# FMO5 (Flavin-containing monooxygenase 5) in Homo sapiens

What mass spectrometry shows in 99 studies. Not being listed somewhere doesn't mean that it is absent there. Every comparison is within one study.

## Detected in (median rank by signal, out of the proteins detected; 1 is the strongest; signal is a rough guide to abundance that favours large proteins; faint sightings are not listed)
  hepatocytes [no. 200 of 3500 (7 studies, 180 to 450)]
  primary hepatocytes [no. 280 of 4900 (3 studies, 260 to 470)]
  liver [no. 300 of 4700 (21 studies, middle half 260 to 420)]
  hepatocyte spheroids [no. 300 of 3200 (3 studies, 96 to 510)]
  metastatic pancreatic ductal adenocarcinoma tumor [no. 520 of 7000 (1 study)]
  liver spheroids [no. 460 of 3700 (2 studies, 370 to 550)]
  TT cells [no. 710 of 8100 (1 study)]
  liver microtissues [no. 440 of 1300 (1 study)]
  induced hepatocytes [no. 1200 of 5900 (1 study)]
  kidney tubulointerstitium [no. 1400 of 6800 (1 study)]
  pancreas [no. 1500 of 6200 (1 study)]
  jejunal enterocytes [no. 1500 of 6200 (1 study)]
  VL-17A cells [no. 1700 of 6100 (1 study)]
  kidney cortex [no. 1500 of 4600 (2 studies, 1200 to 1800)]
  liver metastasis [no. 1900 of 7000 (1 study)]
  HepG2 cells [no. 2200 of 6700 (17 studies, middle half 1500 to 2500)]
  C3A cells [no. 1600 of 3400 (1 study)]
  exocrine pancreas [no. 2200 of 5800 (2 studies, 2100 to 2200)]
  HepaRG cells [no. 1400 of 2200 (2 studies, 1300 to 1400)]
  jejunal mucosa [no. 2400 of 6400 (1 study)]
  colon mucosa [no. 1900 of 4200 (3 studies, 1900 to 2500)]
  air-liquid interface bronchial epithelial cultures (Homo sapiens with Rhinovirus C) [no. 1300 of 1900 (1 study)]
  colon goblet cells [no. 2500 of 6800 (1 study)]
  ileum [no. 1900 of 3500 (1 study)]
  hepatocyte-like cells [no. 1900 of 3300 (1 study)]
  kidney [no. 2200 of 4200 (4 studies, 1400 to 2700)]
  HepAD38 cells [no. 2300 of 4400 (1 study)]
  transplanted colon organoids [no. 2400 of 4700 (1 study)]
  kidney tubules [no. 2600 of 5000 (1 study)]
  colon organoids [no. 3000 of 6800 (1 study)]
  lung [no. 3700 of 9800 (2 studies, 3300 to 4200)]
  HCCLM3 cells [no. 2900 of 5800 (1 study)]
  colon [no. 2600 of 4400 (3 studies, 1800 to 3700)]
  bile duct [no. 2700 of 4600 (1 study)]
  intestinal organoid monolayers (Homo sapiens with microbial community) [no. 3300 of 6300 (1 study)]
  pancreatic islets [no. 3500 of 5800 (2 studies, 2600 to 4400)]
  prostate cancer organoids [no. 4000 of 7100 (1 study)]
  breast [no. 4200 of 7300 (1 study)]
  lung tumor [no. 4100 of 6800 (2 studies, 4100 to 4200)]
  colorectal tumor [no. 4600 of 8000 (2 studies, 3800 to 5300)]
  exocrine pancreas parenchyma [no. 3900 of 5900 (1 study)]
  esophagus [no. 4100 of 6000 (1 study)]
  HT-1080 cells [no. 5700 of 8200 (1 study)]

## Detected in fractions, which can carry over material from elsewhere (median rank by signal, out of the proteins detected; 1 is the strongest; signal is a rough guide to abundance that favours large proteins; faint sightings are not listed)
  liver, microsomes [no. 52 of 3800 (1 study)]
  liver, low-speed pellet [no. 200 of 3600 (1 study)]
  liver, RIPA-soluble fraction [no. 280 of 2200 (1 study)]
  liver, RIPA-insoluble fraction [no. 310 of 1600 (1 study)]

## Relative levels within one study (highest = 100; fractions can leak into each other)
  TT cells 100
  HepG2 cells 100, PLC/PRF/5 cells 67, HuH-1 cells 38, Hep3B cells 12, down to PH5CH hepatocytes 2
  HepG2 cells 100, PLC/PRF/5 cells 67, HuH-1 cells 38, Hep3B cells 12, down to PH5CH cells 2

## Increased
  differentiated epithelial cells of human colon organoids grown in vitro vs stem cells of human colon organoids grown in vitro | differentiated cells vs stem cells | 2x (n=3)
  esophageal biopsies from humans | Barrett's esophagus vs normal esophagus | 2.4x (n=5)
  microdissected parenchymal regions of pancreas from pancreatic ductal adenocarcinoma patients | neoplastic parenchyma vs histologically healthy acinar parenchyma | 2.4x (n=9)
  induced hepatocytes differentiated from human iPSCs in culture vs human induced pluripotent stem cells | induced hepatocytes vs iPSCs, both control | quantified only in iHep control (n=5)
  human Ff-I01 iPSCs differentiated into hepatocyte-like cells in 2D culture | day 4 of differentiation vs day 0 iPSCs | 2.3x (n=2)
  human Ff-I01 iPSCs differentiated into hepatocyte-like cells in 2D culture | day 7 of differentiation vs day 0 iPSCs | 3x (n=3)
  human Ff-I01 iPSCs differentiated into hepatocyte-like cells in 2D culture | day 9 of differentiation vs day 0 iPSCs | 6x (n=3)
  human Ff-I01 iPSCs differentiated into hepatocyte-like cells in 2D culture | day 11 of differentiation vs day 0 iPSCs | 7.8x (n=3); this study has 3 more such comparisons
  human jejunal enteroids derived from adult stem cells | basal-out suspension culture vs Matrigel culture, both in differentiation medium for 6 days | 14x (n=4)
  human jejunal enteroids derived from adult stem cells | apical-out suspension culture vs Matrigel culture, both in differentiation medium for 6 days | 29x (n=4)
  fresh-frozen tumour tissue from patients with liver or bile duct cancers | hepatocellular carcinoma vs intrahepatic cholangiocarcinoma on normal liver | 11x (n=6)

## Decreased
  human C3A hepatocellular carcinoma cells | 3D culture vs 2D culture | 1.8x (n=3)
  colon tissue from colorectal cancer patients | colorectal cancer tumor vs adjacent normal tissue | 1.9x (n=45)
  human HCCLM3 hepatocellular carcinoma cells | TGFB1 (10 ng/mL, 48 h) vs untreated | 2.5x (n=3)
  differentiated human HepaRG hepatocyte-like cells | middle-dose deoxynivalenol vs DMSO vehicle | 2x (n=4)
  differentiated human HepaRG hepatocyte-like cells | high-dose deoxynivalenol vs DMSO vehicle | 3.1x (n=4)
  immature hepatocytes (day 16 of differentiation) derived from human embryonic stem cells | HNF4A DNA-binding domain deletion vs wild type, at day 16 | quantified only in Day 16 WT (n=4)
  human HepG2 cells | PRMT6 knockout vs none, both in JMJD5 knockout cells | 1.8x (n=3)
  human induced pluripotent stem cells 201B7 vs human dermal fibroblasts HDF1388 in culture | iPSC 201B7 vs parental dermal fibroblasts | quantified only in Fibroblasts (n=3)
  liver tissue from patients with hepatocellular carcinoma | hepatocellular carcinoma tumor vs adjacent non-tumor tissue | 2.8x (n=124)
  liver tissue of hepatocellular carcinoma patients | hepatocellular carcinoma tumor vs matched adjacent non-tumor tissue | 3.7x (n=8)
  formalin-fixed paraffin-embedded liver tissue from patients with hepatocellular carcinoma | lymphocyte-rich hepatocellular carcinoma vs adjacent normal tissue | 1.9x (n=13)
  immune cell-depleted cell pellets (tumor, hepatocyte and stromal cells) from liver tissue of patients with hepatocellular carcinoma | hepatocellular carcinoma tumor vs adjacent non-tumorous liver | 2.9x (n=29)
  RIPA-soluble protein fraction of human liver tissue | severe alcohol-related hepatitis vs healthy liver | 16x (n=11)
  RIPA-soluble protein fraction of human liver tissue | severe alcohol-related hepatitis vs alcohol-related cirrhosis | 6.8x (n=12)
  RIPA-insoluble protein fraction of human liver tissue | severe alcohol-related hepatitis vs healthy liver | 5.4x (n=11)
  RIPA-insoluble protein fraction of human liver tissue | severe alcohol-related hepatitis vs alcohol-related cirrhosis | 3.3x (n=11)
  human LNCaP cells | compound T (48 h) vs DMSO | 2.1x (n=3)
  lung tissue of non-small cell lung cancer patients | lung tumor vs normal tumor-adjacent tissue | 2.5x (n=25)
  early-stage non-small cell lung cancer tumours | squamous cell carcinoma vs adenocarcinoma | 2.2x (n=32)
  early-stage non-small cell lung cancer tumours | large cell carcinoma vs adenocarcinoma | 1.7x (n=22)
  early-stage non-small cell lung cancer tumours | large cell neuroendocrine carcinoma vs adenocarcinoma | 2x (n=10)
  in vitro differentiated human SGBS adipocytes | 10 µM TBBPA vs DMSO (8 days) | 2.3x (n=4)
  in vitro differentiated human SGBS adipocytes | 10 µM TBBPS vs DMSO (8 days) | 2.2x (n=4)
  in vitro differentiated human SGBS adipocytes | 10 µM TCBPA vs DMSO (8 days) | 2.2x (n=4)
  human VL-17A cells (HepG2 derivative overexpressing alcohol dehydrogenase and CYP2E1) | 100 mM ethanol for 48 h vs untreated | 1.7x (n=5)

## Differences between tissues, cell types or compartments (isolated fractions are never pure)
  Homo sapiens | hepatic stellate cells vs hepatocytes | quantified only in Hepatocytes (n=3)
  Homo sapiens | HepG2 cells vs PH5CH hepatocytes | 37x higher (n=3)
  Homo sapiens | liver sinusoidal endothelial cells vs hepatocytes | quantified only in Hepatocytes (n=3)
  Homo sapiens | islets vs exocrine tissue, non-pregnant | 2.4x lower (n=6)